## Gamma-glutamyl phosphate reductase (proA), Bordetella pertussis

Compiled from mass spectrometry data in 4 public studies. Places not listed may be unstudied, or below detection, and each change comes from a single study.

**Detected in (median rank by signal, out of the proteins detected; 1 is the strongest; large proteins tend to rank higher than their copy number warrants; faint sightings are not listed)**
- cultured cells  no. 620 of 1500 (4 studies, 450 to 650)

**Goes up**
- hfq deletion vs wild type, both in iron-replete medium [Bordetella pertussis Tohama I cultured in Steiner-Scholte medium]: 1.7-fold (n=4)
- hfq deletion vs wild type, both in iron-depleted medium [Bordetella pertussis Tohama I cultured in Steiner-Scholte medium]: 1.7-fold (n=4)